TRIP4 (ASCH domain-containing protein), Gallus gallus

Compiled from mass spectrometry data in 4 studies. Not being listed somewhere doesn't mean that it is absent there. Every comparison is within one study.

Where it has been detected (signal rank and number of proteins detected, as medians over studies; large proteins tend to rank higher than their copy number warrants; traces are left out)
DT40 cells: #3200 of 6100 (1 study)
bursa of Fabricius (Gallus gallus with Reticuloendotheliosis virus): #3400 of 5600 (1 study)
midbrain: #3500 of 5800 (1 study)
chondrogenic micromass culture: #4100 of 5900 (1 study)

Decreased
day 6 vs day 1 of chondrogenic culture [chondrogenic micromass cultures from chicken embryonic limb bud chondroprogenitor cells]: 2.1× (n=3)